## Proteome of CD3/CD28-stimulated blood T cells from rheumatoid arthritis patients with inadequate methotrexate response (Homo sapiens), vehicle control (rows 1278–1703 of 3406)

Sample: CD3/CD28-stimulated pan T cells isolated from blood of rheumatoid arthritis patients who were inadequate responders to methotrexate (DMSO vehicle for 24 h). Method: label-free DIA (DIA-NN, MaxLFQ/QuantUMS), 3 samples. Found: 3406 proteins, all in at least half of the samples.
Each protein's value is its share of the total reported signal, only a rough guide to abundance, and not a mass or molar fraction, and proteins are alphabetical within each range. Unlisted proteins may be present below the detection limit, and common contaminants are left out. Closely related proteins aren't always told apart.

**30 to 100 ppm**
Alpha-1B-glycoprotein (A1BG); Phosphatidylserine lipase ABHD16A (ABHD16A); Abl interactor 1 (ABI1); 3-ketoacyl-CoA thiolase, peroxisomal (ACAA1); Complex I assembly factor ACAD9, mitochondrial (ACAD9); Medium-chain specific acyl-CoA dehydrogenase, mitochondrial (ACADM); Acetyl-CoA acetyltransferase, cytosolic (ACAT2); Acyl-coenzyme A thioesterase 9, mitochondrial (ACOT9); Peroxisomal acyl-coenzyme A oxidase 1 (ACOX1); Long-chain-fatty-acid--CoA ligase 4 (ACSL4); Actin-like protein 6A (ACTL6A); Acylglycerol kinase, mitochondrial (AGK); Protein argonaute-2 (AGO2); Alkyldihydroxyacetonephosphate synthase, peroxisomal (AGPS); A-kinase anchor protein 8-like (AKAP8L); Aldo-keto reductase family 1 member A1 (AKR1A1); Aldehyde dehydrogenase, mitochondrial (ALDH2).
Polyunsaturated fatty acid 5-lipoxygenase (ALOX5); AMP deaminase 2 (AMPD2); Anoctamin-6 (ANO6); AP-1 complex subunit gamma-1 (AP1G1); AP-1 complex subunit gamma-like 2 (AP1G2); AP-1 complex subunit sigma-2 (AP1S2); AP-2 complex subunit beta (AP2B1); AP-2 complex subunit sigma (AP2S1); AP-3 complex subunit delta-1 (AP3D1); DNA dC->dU-editing enzyme APOBEC-3C (APOBEC3C); ADP-ribosylation factor GTPase-activating protein 3 (ARFGAP3); Arginase-1 (ARG1); Rho GTPase-activating protein 1 (ARHGAP1); Rho GTPase-activating protein 4 (ARHGAP4); Rho guanine nucleotide exchange factor 18 (ARHGEF18); Rho guanine nucleotide exchange factor 2 (ARHGEF2); Rho guanine nucleotide exchange factor 6 (ARHGEF6).
AT-rich interactive domain-containing protein 1A (ARID1A); Acid ceramidase (ASAH1); Argininosuccinate lyase (ASL); Asparagine synthetase [glutamine-hydrolyzing] (ASNS); Plasma membrane calcium-transporting ATPase 4 (ATP2B4); ATP synthase peripheral stalk subunit b, mitochondrial (ATP5PB); V-type proton ATPase catalytic subunit A (ATP6V1A); V-type proton ATPase subunit G 1 (ATP6V1G1); Ataxin-2-like protein (ATXN2L); Zinc-alpha-2-glycoprotein (AZGP1); Tyrosine-protein kinase BAZ1B (BAZ1B); BRCA2 and CDKN1A-interacting protein (BCCIP); B-cell CLL/lymphoma 7 protein family member C (BCL7C); Ribosome biogenesis protein BMS1 homolog (BMS1); 3'(2'),5'-bisphosphate nucleotidase 1 (BPNT1); Bromodomain-containing protein 4 (BRD4); BRI3-binding protein (BRI3BP).
Transcription factor BTF3 homolog 4 (BTF3L4); Protein BUD31 homolog (BUD31); eIF5-mimic protein 1 (BZW2); Cysteine--tRNA ligase, cytoplasmic (CARS1); Caspase-1 (CASP1); Caspase-3 (CASP3); Core-binding factor subunit beta (CBFB); Cell division cycle and apoptosis regulator protein 1 (CCAR1); PAT complex subunit CCDC47 (CCDC47); T-cell differentiation antigen CD6 (CD6); Early activation antigen CD69 (CD69); HLA class II histocompatibility antigen gamma chain (CD74); Cell division cycle 5-like protein (CDC5L); Phosphatidate cytidylyltransferase 2 (CDS2); Cell adhesion molecule CEACAM8 (CEACAM8); CCAAT/enhancer-binding protein zeta (CEBPZ); CUGBP Elav-like family member 2 (CELF2).
Cilia- and flagella-associated protein 20 (CFAP20); Coiled-coil-helix-coiled-coil-helix domain-containing protein 2 (CHCHD2); Chromodomain-helicase-DNA-binding protein 4 (CHD4); Calcium homeostasis endoplasmic reticulum protein (CHERP); Charged multivesicular body protein 1b (CHMP1B); Charged multivesicular body protein 5 (CHMP5); Protein CLEC16A (CLEC16A); Clathrin interactor 1 (CLINT1); Collagen alpha-2(I) chain (COL1A2); Collagen alpha-1(III) chain (COL3A1); Collagen alpha-1(VI) chain (COL6A1); COP9 signalosome complex subunit 2 (COPS2); Cleavage and polyadenylation specificity factor subunit 7 (CPSF7); Cyclic AMP-responsive element-binding protein 1 (CREB1); Cytokine receptor-like factor 3 (CRLF3); Crooked neck-like protein 1 (CRNKL1); Casein kinase I isoform delta (CSNK1D).
Transcriptional repressor CTCF (CTCF); RNA polymerase-associated protein CTR9 homolog (CTR9); Cathepsin D (CTSD); Cullin-1 (CUL1); Cullin-4A (CUL4A); NADH-cytochrome b5 reductase 1 (CYB5R1); NADPH oxidase 2 (CYBB); Cytochrome b-245 chaperone 1 (CYBC1); Lipoamide acyltransferase component of branched-chain alpha-keto acid dehydrogenase complex, mitochondrial (DBT); L-xylulose reductase (DCXR); Probable ATP-dependent RNA helicase DDX47 (DDX47); Probable ATP-dependent RNA helicase DDX56 (DDX56); Dihydrofolate reductase (DHFR); ATP-dependent RNA helicase DHX30 (DHX30); Probable ATP-dependent RNA helicase DHX37 (DHX37); Dimethyladenosine transferase (DIMT1); DnaJ homolog subfamily A member 3, mitochondrial (DNAJA3).
DnaJ homolog subfamily B member 11 (DNAJB11); DnaJ homolog subfamily B member 6 (DNAJB6); DnaJ homolog subfamily C member 7 (DNAJC7); Dedicator of cytokinesis protein 8 (DOCK8); Docking protein 2 (DOK2); Developmentally-regulated GTP-binding protein 2 (DRG2); E3 ubiquitin-protein ligase DTX3L (DTX3L); Cytoplasmic dynein 1 intermediate chain 2 (DYNC1I2); Cytoplasmic dynein 1 light intermediate chain 1 (DYNC1LI1); Proteasome adapter and scaffold protein ECM29 (ECPAS); Polycomb protein EED (EED); Protein EFR3 homolog A (EFR3A); Eukaryotic translation initiation factor 2A (EIF2A); Eukaryotic translation initiation factor 5 (EIF5); Engulfment and cell motility protein 1 (ELMO1); Echinoderm microtubule-associated protein-like 2 (EML2); Gamma-enolase (ENO2).
Protein 4.1 (EPB41); Erlin-2 (ERLIN2); Electron transfer flavoprotein subunit beta (ETFB); Exosome complex component CSL4 (EXOSC1); Exosome complex component RRP41 (EXOSC4); Exosome complex component RRP42 (EXOSC7); Exosome complex component RRP45 (EXOSC9); Coagulation factor X (F10); Constitutive coactivator of peroxisome proliferator-activated receptor gamma (FAM120B); rRNA-processing protein FCF1 homolog (FCF1); Ficolin-1 (FCN1); Ferrochelatase, mitochondrial (FECH); FH1/FH2 domain-containing protein 1 (FHOD1); Peptidyl-prolyl cis-trans isomerase FKBP1A (FKBP1A); Peptidyl-prolyl cis-trans isomerase FKBP2 (FKBP2); Fibronectin (FN1); pre-rRNA 2'-O-ribose RNA methyltransferase FTSJ3 (FTSJ3).
FUN14 domain-containing protein 2 (FUNDC2); RNA-binding protein FXR1 (FXR1); Tyrosine-protein kinase Fyn (FYN); Guanylate-binding protein 5 (GBP5); Elongation factor G, mitochondrial (GFM1); GDP-L-fucose synthase (GFUS); Gamma-glutamylcyclotransferase (GGCT); GTPase IMAP family member 7 (GIMAP7); Cytokine-like nuclear factor N-PAC (GLYR1); GMP reductase 2 (GMPR2); Guanine nucleotide-binding protein subunit alpha-13 (GNA13); Guanine nucleotide-binding protein G(q) subunit alpha (GNAQ); Guanine nucleotide-binding protein-like 3 (GNL3); Glucosamine-6-phosphate deaminase 1 (GNPDA1); Aspartate aminotransferase, cytoplasmic (GOT1); G patch domain-containing protein 4 (GPATCH4); GRB2-related adapter protein 2 (GRAP2).
Growth factor receptor-bound protein 2 (GRB2); Glyoxylate reductase/hydroxypyruvate reductase (GRHPR); Beta-adrenergic receptor kinase 1 (GRK2); Glutamate-rich WD repeat-containing protein 1 (GRWD1); Glutathione S-transferase kappa 1 (GSTK1); Transcription initiation factor IIB (GTF2B); General transcription factor II-I (GTF2I); Very-long-chain (3R)-3-hydroxyacyl-CoA dehydratase 3 (HACD3); Host cell factor 1 (HCFC1); Histone deacetylase 2 (HDAC2); Hepatoma-derived growth factor-related protein 2 (HDGFL2); Vigilin (HDLBP); Hepatocyte growth factor activator serine protease (HGFAC); Hexokinase-2 (HK2); HLA class I histocompatibility antigen, alpha chain F (HLA-F); Histone PARylation factor 1 (HPF1); Heparanase (HPSE).
Estradiol 17-beta-dehydrogenase 11 (HSD17B11); Intercellular adhesion molecule 3 (ICAM3); Protein Red (IK); Integrin-linked kinase-associated serine/threonine phosphatase 2C (ILKAP); U3 small nucleolar ribonucleoprotein protein IMP4 (IMP4); Inositol monophosphatase 1 (IMPA1); Phosphatidylinositol 3,4,5-trisphosphate 5-phosphatase 1 (INPP5D); Importin-5 (IPO5); Interferon-stimulated gene 20 kDa protein (ISG20); Integrin alpha-L (ITGAL); Inositol 1,4,5-trisphosphate-gated calcium channel ITPR1 (ITPR1); Isovaleryl-CoA dehydrogenase, mitochondrial (IVD); Jupiter microtubule associated homolog 2 (JPT2); ER lumen protein-retaining receptor 1 (KDELR1/KDELR2); Importin subunit alpha-1 (KPNA2); Importin subunit alpha-4 (KPNA3); La-related protein 4 (LARP4).
Leucine-rich repeat-containing protein 47 (LRRC47); Leucine-rich repeat flightless-interacting protein 1 (LRRFIP1); Luc7-like protein 3 (LUC7L3); Protein MAK16 homolog (MAK16); Mesencephalic astrocyte-derived neurotrophic factor (MANF); Amine oxidase [flavin-containing] B (MAOB); Dual specificity mitogen-activated protein kinase kinase 2 (MAP2K2); Dual specificity mitogen-activated protein kinase kinase 3 (MAP2K3); MAP kinase-activated protein kinase 3 (MAPKAPK3); Membrane-bound acylglycerophosphatidylinositol O-acyltransferase MBOAT7 (MBOAT7); Methionine aminopeptidase 1 (METAP1); Malectin (MLEC); Myeloid cell nuclear differentiation antigen (MNDA); MOB kinase activator 3A (MOB3A); Mannosyl-oligosaccharide glucosidase (MOGS); Mortality factor 4-like protein 1 (MORF4L1); Megakaryocyte and platelet inhibitory receptor G6b (MPIG6B).
DNA mismatch repair protein Msh2 (MSH2); DNA mismatch repair protein Msh6 (MSH6); Monofunctional C1-tetrahydrofolate synthase, mitochondrial (MTHFD1L); Bifunctional methylenetetrahydrofolate dehydrogenase/cyclohydrolase, mitochondrial (MTHFD2); Myb-binding protein 1A (MYBBP1A); Myeloid-derived growth factor (MYDGF); Unconventional myosin-Ic (MYO1C); N-acetyl-D-glucosamine kinase (NAGK); Nuclear cap-binding protein subunit 1 (NCBP1); Nuclear cap-binding protein subunit 2 (NCBP2); SH2/SH3 adapter protein NCK1 (NCK1); NADH dehydrogenase [ubiquinone] 1 alpha subcomplex subunit 7 (NDUFA7); NADH dehydrogenase [ubiquinone] 1 beta subcomplex subunit 6 (NDUFB6); NADH dehydrogenase [ubiquinone] 1 beta subcomplex subunit 7 (NDUFB7); NADH-ubiquinone oxidoreductase 75 kDa subunit, mitochondrial (NDUFS1); NADH dehydrogenase [ubiquinone] iron-sulfur protein 7, mitochondrial (NDUFS7); Negative elongation factor E (NELFE).
Na(+)/H(+) exchange regulatory cofactor NHE-RF1 (NHERF1); Protein Niban 1 (NIBAN1); 60S ribosomal export protein NMD3 (NMD3); Nucleolar complex protein 3 homolog (NOC3L); Nucleolar protein 14 (NOP14); Nucleolar protein 16 (NOP16); Nucleolar protein 9 (NOP9); Nitric oxide synthase-interacting protein (NOSIP); Nuclear protein localization protein 4 homolog (NPLOC4); Nardilysin (NRDC); Ribosome biogenesis protein NSA2 homolog (NSA2); Cytosolic purine 5'-nucleotidase (NT5C2); 5'-nucleotidase domain-containing protein 1 (NT5DC1); ADP-sugar pyrophosphatase (NUDT5); Nucleoporin NUP188 (NUP188); Nuclear pore complex protein Nup205 (NUP205); Nuclear pore complex protein Nup50 (NUP50).
Ornithine aminotransferase, mitochondrial (OAT); Dynamin-like GTPase OPA1, mitochondrial (OPA1); Oxysterol-binding protein-related protein 8 (OSBPL8); Protein kinase C and casein kinase substrate in neurons protein 2 (PACSIN2); Prenylcysteine oxidase 1 (PCYOX1); Choline-phosphate cytidylyltransferase A (PCYT1A); cGMP-specific 3',5'-cyclic phosphodiesterase (PDE5A); [Pyruvate dehydrogenase (acetyl-transferring)] kinase isozyme 3, mitochondrial (PDK3); PDZ and LIM domain protein 2 (PDLIM2); Sister chromatid cohesion protein PDS5 homolog A (PDS5A); Platelet factor 4 (PF4); Geranylgeranyl transferase type-1 subunit beta (PGGT1B); PHD finger-like domain-containing protein 5A (PHF5A); Phosphatidylinositol 3-kinase regulatory subunit alpha (PIK3R1); Peptidyl-prolyl cis-trans isomerase NIMA-interacting 4 (PIN4); Phospholipase A-2-activating protein (PLAA); Pleiotropic regulator 1 (PLRG1).
Protein PML (PML); Mitochondrial-processing peptidase subunit alpha (PMPCA); Polyribonucleotide nucleotidyltransferase 1, mitochondrial (PNPT1); DNA-directed RNA polymerase II subunit RPB2 (POLR2B); Phosphopantothenate--cysteine ligase (PPCS); Peptidyl-prolyl cis-trans isomerase D (PPID); Protein phosphatase 1G (PPM1G); Protein phosphatase 1 regulatory subunit 12A (PPP1R12A); Serine/threonine-protein phosphatase 2A catalytic subunit alpha isoform (PPP2CA); Protein phosphatase 3 catalytic subunit alpha (PPP3CA); Serine/threonine-protein phosphatase 4 catalytic subunit (PPP4C); Peptidylprolyl isomerase domain and WD repeat-containing protein 1 (PPWD1); Peroxiredoxin-6 (PRDX6); Prolyl endopeptidase (PREP); cAMP-dependent protein kinase type II-alpha regulatory subunit (PRKAR2A); Protein arginine N-methyltransferase 5 (PRMT5); U4/U6 small nuclear ribonucleoprotein Prp3 (PRPF3).
Pre-mRNA-splicing factor 38A (PRPF38A); Pre-mRNA-splicing factor 38B (PRPF38B); Ribose-phosphate pyrophosphokinase 2 (PRPS2); Protein PRRC2C (PRRC2C); Proteasome subunit alpha type-5 (PSMA5); Proteasome subunit beta type-10 (PSMB10); Proteasome subunit beta type-5 (PSMB5); Proteasome subunit beta type-7 (PSMB7); 26S proteasome non-ATPase regulatory subunit 5 (PSMD5); Paraspeckle component 1 (PSPC1); Proline-serine-threonine phosphatase-interacting protein 2 (PSTPIP2); Polypyrimidine tract-binding protein 3 (PTBP3); Tyrosine-protein phosphatase non-receptor type 7 (PTPN7); Poly(U)-binding-splicing factor PUF60 (PUF60); Pumilio homolog 3 (PUM3); Glycogen phosphorylase, liver form (PYGL); Partner of Y14 and mago (PYM1).
Dihydropteridine reductase (QDPR); Rab11 family-interacting protein 1 (RAB11FIP1); Ras-related protein Rab-18 (RAB18); Ras-related protein Rab-27A (RAB27A); Ras-related protein Rab-7L1 (RAB29); Ras-related protein Rab-35 (RAB35); Ras-related protein Rab-6A (RAB6A); Double-strand-break repair protein rad21 homolog (RAD21); Ras-related protein Ral-B (RALB); Ras-related protein Rap-2b (RAP2B); Ribonucleoprotein PTB-binding 1 (RAVER1); Histone-binding protein RBBP4 (RBBP4); RNA-binding protein 12 (RBM12); Pre-mRNA-splicing factor RBM22 (RBM22); RNA-binding protein 4 (RBM4); RNA-binding protein 42 (RBM42); Retinol dehydrogenase 14 (RDH14).
Radixin (RDX); Proto-oncogene c-Rel (REL); Transcription factor p65 (RELA); Protein RER1 (RER1); Regucalcin (RGN); Rho-related GTP-binding protein RhoF (RHOF); Ribonuclease inhibitor (RNH1); RNA-binding protein RO60 (RO60); Rho-associated protein kinase 1 (ROCK1); Rho-associated protein kinase 2 (ROCK2); Ribose-5-phosphate isomerase (RPIA); Ribosomal protein uL30-like (RPL7L1); Regulation of nuclear pre-mRNA domain-containing protein 1B (RPRD1B); Ribosomal RNA processing protein 1 homolog A (RRP1); RRP12-like protein (RRP12); Ribosomal RNA processing protein 1 homolog B (RRP1B); Ribosome biogenesis regulatory protein homolog (RRS1).
RNA polymerase-associated protein RTF1 homolog (RTF1); Runt-related transcription factor 3 (RUNX3); Protein S100-A11 (S100A11); Protein S100-A8 (S100A8); SUMO-activating enzyme subunit 1 (SAE1); Sorting and assembly machinery component 50 homolog (SAMM50); SAM domain-containing protein SAMSN-1 (SAMSN1); U4/U6.U5 tri-snRNP-associated protein 1 (SART1); SAM and SH3 domain-containing protein 3 (SASH3); Saccharopine dehydrogenase-like oxidoreductase (SCCPDH); Sec1 family domain-containing protein 1 (SCFD1); Sterol carrier protein 2 (SCP2); Protein transport protein Sec23A (SEC23A); Translocation protein SEC62 (SEC62); Small EDRK-rich factor 2 (SERF2); Sideroflexin-3 (SFXN3); Monocarboxylate transporter 1 (SLC16A1).
Mitochondrial carnitine/acylcarnitine carrier protein (SLC25A20); Solute carrier family 2, facilitated glucose transporter member 1 (SLC2A1); STE20-like serine/threonine-protein kinase (SLK); SWI/SNF-related matrix-associated actin-dependent regulator of chromatin subfamily A member 4 (SMARCA4); SWI/SNF-related matrix-associated actin-dependent regulator of chromatin subfamily B member 1 (SMARCB1); Protein-lysine N-trimethyltransferase SMYD5 (SMYD5); Putative small nuclear ribonucleoprotein G-like protein 15 (SNRPGP15/SNRPG); SNW domain-containing protein 1 (SNW1); Sorting nexin-1 (SNX1); Sorting nexin-5 (SNX5); Superoxide dismutase [Cu-Zn] (SOD1); Leukosialin (SPN); Spectrin alpha chain, erythrocytic 1 (SPTA1); Spectrin beta chain, erythrocytic (SPTB); Helicase SRCAP (SRCAP); Spermidine synthase (SRM); Signal recognition particle subunit SRP54 (SRP54).
Signal recognition particle 9 kDa protein (SRP9); SRSF protein kinase 1 (SRPK1); Serine/arginine-rich splicing factor 9 (SRSF9); Translocon-associated protein subunit alpha (SSR1); Cohesin subunit SA-2 (STAG2); Signal transducer and activator of transcription 6 (STAT6); STE20/SPS1-related proline-alanine-rich protein kinase (STK39); Serine-threonine kinase receptor-associated protein (STRAP); Syntaxin-11 (STX11); Syntaxin-binding protein 3 (STXBP3); Succinate--CoA ligase [GDP-forming] subunit beta, mitochondrial (SUCLG2); Small ubiquitin-related modifier 1 (SUMO1); Transcription elongation factor SPT5 (SUPT5H); Nesprin-2 (SYNE2); Treacle protein (TCOF1); Transforming growth factor-beta-induced protein ig-h3 (TGFBI); THO complex subunit 2 (THOC2).
Thymocyte nuclear protein 1 (THYN1); Nucleolysin TIAR (TIAL1); Mitochondrial import inner membrane translocase subunit TIM44 (TIMM44); Cell cycle control protein 50A (TMEM30A); Transmembrane protein 50A (TMEM50A); Thiol S-methyltransferase TMT1A (TMT1A); Mitochondrial import receptor subunit TOM20 homolog (TOMM20); EKC/KEOPS complex subunit TP53RK (TP53RK); Translationally-controlled tumor protein (TPT1); Transformer-2 protein homolog alpha (TRA2A); Tumor necrosis factor receptor type 1-associated DEATH domain protein (TRADD); TNF receptor-associated factor 1 (TRAF1); E3 ubiquitin-protein ligase TRIM21 (TRIM21); Telomerase RNA component interacting RNase (TRIR); tRNA methyltransferase 10 homolog C (TRMT10C); tRNA (adenine(58)-N(1))-methyltransferase non-catalytic subunit TRM6 (TRMT6); Translin (TSN).
Tetraspanin-9 (TSPAN9); Thiosulfate sulfurtransferase (TST); Alpha-taxilin (TXLNA); Thioredoxin reductase 1, cytoplasmic (TXNRD1); U2 snRNP-associated SURP motif-containing protein (U2SURP); NEDD8-activating enzyme E1 catalytic subunit (UBA3); Ubiquitin-conjugating enzyme E2 D3 (UBE2D3); Ubiquitin-conjugating enzyme E2 N (UBE2N); Ubiquitin-like domain-containing CTD phosphatase 1 (UBLCP1); E3 ubiquitin-protein ligase UBR5 (UBR5); Cytochrome b-c1 complex subunit 8 (UQCRQ); General vesicular transport factor p115 (USO1); Ubiquitin carboxyl-terminal hydrolase 39 (USP39); Ubiquitin carboxyl-terminal hydrolase 4 (USP4); U3 small nucleolar RNA-associated protein 4 homolog (UTP4); Proto-oncogene vav (VAV1); Deubiquitinating protein VCPIP1 (VCPIP1).
Pantetheinase (VNN1); Vacuolar protein sorting-associated protein 11 homolog (VPS11); Intermembrane lipid transfer protein VPS13C (VPS13C); Serine/threonine-protein kinase VRK1 (VRK1); von Willebrand factor (VWF); Actin-binding protein WASF2 (WASF2); WW domain-binding protein 11 (WBP11); WD repeat-containing protein 36 (WDR36); WD repeat-containing protein 44 (WDR44); Methylosome protein WDR77 (WDR77); Serine/threonine-protein kinase WNK1 (WNK1); Y-box-binding protein 3 (YBX3); ATP-dependent zinc metalloprotease YME1L1 (YME1L1); Transcriptional repressor protein YY1 (YY1); Zinc finger CCCH domain-containing protein 15 (ZC3H15); Zinc finger RNA-binding protein (ZFR); Zinc finger protein 22 (ZNF22).
Zinc finger Ran-binding domain-containing protein 2 (ZRANB2).